Title: Proteome of LL/2 Lewis lung carcinoma tumors grown in syngeneic mice (1 to 320 of 10262)

LL/2 is the Lewis lung carcinoma line, which arose in C57BL/6 mice and is a common model of poorly immunogenic lung cancer. Grown in immunocompetent C57BL/6 hosts, it forms tumors that mix carcinoma cells with host stroma and immune cells. Whole tumors were lysed and profiled by data-independent acquisition mass spectrometry, within a panel of syngeneic models studied for checkpoint-inhibitor response.

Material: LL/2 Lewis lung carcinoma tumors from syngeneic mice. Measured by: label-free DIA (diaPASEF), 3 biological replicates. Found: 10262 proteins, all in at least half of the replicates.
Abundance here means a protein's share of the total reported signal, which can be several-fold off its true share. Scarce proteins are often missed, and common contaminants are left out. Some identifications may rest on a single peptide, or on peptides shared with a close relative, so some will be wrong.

gene	abundance (ppm)
Acta2	15000
Lgals1	9700
Vim	9000
H4c1	8400
Rps27a	7400
Actb	6500
Tubb4b	5900
Anxa5	5800
Hbb-b1	5500
Hist1h2af	5300
Atp5f1b	5300
Alb	4600
Tuba1b	4600
Slc25a5	4600
Hba	4500
Hspa8	4500
Pdia3	4400
Hsp90ab1	4300
Anxa2	4200
Ppia	4100
Eef1a1	4100
Hsp90b1	4000
Mif	3900
Gapdh	3900
Pdia6	3700
Pkm	3700
Lmna	3600
Atp5f1a	3500
Hspa1b	3400
H3c2	3400
S100a6	3300
Cfl1	3200
Actn1	3100
Hnrnpa2b1	3100
Rpl4	3100
Hnrnph1	3000
Hspe1	3000
Pgk1	2900
Hspd1	2700
Tpm3	2700
Mdh2	2700
Hspa5	2500
Hnrnpk	2500
Srsf1	2500
Ncl	2500
Slc25a3	2400
Rack1	2300
Ddx17	2300
Calr	2300
Anxa1	2300
Txn	2300
Rps3	2300
Rps9	2200
S100a10	2100
Ldha	2100
Gnb1	2000
Hnrnpa3	2000
Hnrnpu	2000
Hspa9	2000
Rdx	2000
Rps25	2000
Rpl7	1900
Rps6	1900
Eef2	1900
Rtn4	1900
Cs	1800
Capg	1800
Rps16	1800
Pfn1	1800
Rpsa	1800
Rpl27a	1800
Phb1	1700
Rpl11	1700
Ptbp1	1700
Rpl18	1700
Ywhaz	1700
Rpl8	1700
Rpl30	1700
Vcp	1700
H2bc7	1700
Vdac2	1700
Gnai2	1700
Tubb2a	1600
Nme2	1600
Rps8	1600
Vdac1	1600
Canx	1600
Ywhab	1600
Arhgdia	1600
Rps18	1600
Pcbp2	1600
Rplp0	1600
Ran	1600
Fbl	1500
Hnrnpab	1500
Eno1	1500
Rap1a	1500
Cox4i1	1500
Rps5	1500
Slc25a4	1500
Ddost	1500
Ywhaq	1500
Phb2	1500
Rps4x	1500
Aldoa	1400
Hnrnpl	1400
Idh1	1400
Lmnb2	1400
Pabpc1	1400
Rpl19	1400
Rps3a	1400
Rpl6	1400
Ywhae	1400
Rpl31	1400
Cltc	1400
Rplp2	1400
Aldh2	1400
Rpl10	1300
Tagln2	1300
Ppib	1300
S100a4	1300
Mtco2	1300
Rps14	1300
Set	1300
Srsf3	1300
Cep112	1300
Rps12	1300
Atp5f1d	1300
Hsp90aa1	1300
Tf	1300
Got2	1300
Rps13	1200
Lcp1	1200
Eif4a1	1200
Pgam1	1200
P4hb	1200
Ddx39b	1200
Rab7a	1200
Rpn1	1200
Srsf7	1100
Myh10	1100
Myl6	1100
Lrrc59	1100
Rps19	1100
Atp5pd	1100
Rpn2	1100
Asph	1100
Prdx6	1100
H2-D1	1100
Tnfrsf11b	1100
Mdh1	1100
Rpl18a	1100
Plec	1100
Nemf	1100
Eftud2	1100
Myh9	1100
Kif5b	1100
Pebp1	1100
Anxa4	1100
Rpl23a	1000
Rpl13	1000
Rpl28	1000
Rpl15	1000
Tubb5	1000
Pcbp1	1000
Rpl14	1000
Rpl22	1000
Uqcrc1	1000
Mybbp1a	1000
Rpl7a	1000
Npm1	1000
Arf1	1000
Rpl13a	1000
Cct3	1000
Prdx5	990
Snu13	980
Ywhah	980
Snrpg	980
Phgdh	980
Eef1g	980
Ssr4	970
Rpl23	970
Stip1	960
Hnrnpm	950
Anp32a	940
Myh11	940
Arpc4	940
Rpl17	940
Rab5c	940
Lmnb1	930
Tapbp	930
Serpinh1	930
Eef1d	920
Nap1l1	920
Hnrnpc	920
Cyc1	920
Hsd17b10	910
Gsto1	910
Hnrnpdl	910
Mrc1	900
Dad1	890
Tpi1	890
Pa2g4	890
Cox5a	890
Rps7	890
Atp5f1c	890
Atp5pb	880
Rps21	880
Tcp1	880
Rab1a	880
Msn	880
Rps2	870
Vdac3	870
Actr3	860
Tbr1	860
Rpl12	860
Elavl1	860
Pdia4	860
Rps15a	860
Ctsb	850
Immt	850
Atp5me	850
Atp5po	840
Wdr1	840
Slc25a13	840
Fscn1	830
Rps27	830
Cox7a2	820
Rpl36	820
Rpl27	810
Rpl5	810
Ganab	810
Flna	800
Ddx5	800
Anp32b	800
Rps10	790
Prdx2	790
Dhx9	790
Slc25a24	780
Hnrnpd	780
Eif5a	780
Rps23	780
Crmp1	770
Hnrnpa1	770
Clic1	760
Rhoc	760
Gsn	760
Srsf4	760
Atp1a1	760
Cycs	760
Rps26	760
Tpm4	750
Anxa11	750
Snrpb	750
Rpl3	750
Ptges3	750
Uqcrc2	750
Atp1a2	750
Ybx1	750
Cct8	750
Psme1	750
Eef1b	750
Nono	740
Myl12b	740
Cyb5r3	740
Dld	740
Syncrip	740
Fcgr2	730
Paics	730
Vars1	720
Mogs	720
Tmx1	720
Cyb5b	720
Atp5mg	710
Uggt1	710
Tmed10	710
Pdha1	700
Actn4	700
Cox5b	690
Glud1	690
Prdx1	690
Srm	690
Bcap31	690
Rpl34	690
Tkt	680
Cct4	680
Akr1b1	680
Naca	680
Atp5mf	680
Gpi	680
Snrpd3	670
Hadhb	670
Etfb	670
Sf3b3	660
Clta	660
Lbr	660
Cct7	660
Uba1	650
Acaa1b	650
Vapb	650
Ppp1cc	650
Ube2n	640
Psma7	640
Atic	640
Rab11b	640
Uqcrfs1	640
Krt8	640
Tuba3a	630
Igf2r	630
Rpl10a	630
Rac1	630
Sdha	630
Stt3a	630
Rbbp4	630
P10404	630
Nop56	620
Rps20	620
H1-3	620
Lman2	620
Acadl	620

Galectin-1, vimentin, lamin A/C and annexins rank highly, consistent with the mesenchymal-like phenotype of these tumors. Heterogeneous nuclear ribonucleoproteins and nucleolin reflect active growth. Haemoglobin and albumin come from blood in the tissue.